Frmd5 – FERM domain containing 5, Rattus norvegicus [F1LT14]

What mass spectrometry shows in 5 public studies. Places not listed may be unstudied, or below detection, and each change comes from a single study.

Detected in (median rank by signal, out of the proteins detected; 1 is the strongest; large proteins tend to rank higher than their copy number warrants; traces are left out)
heart [#2600 of 6500 (2 studies, 1400 to 3800)]
cerebellum molecular layer [#3200 of 5100 (1 study)]
right atrium [#3600 of 5700 (1 study)]
left ventricle [#3600 of 5400 (1 study)]
left atrium [#3700 of 5600 (1 study)]
right ventricle [#3600 of 5300 (1 study)]
INS-1E cells [#6600 of 10000 (1 study)]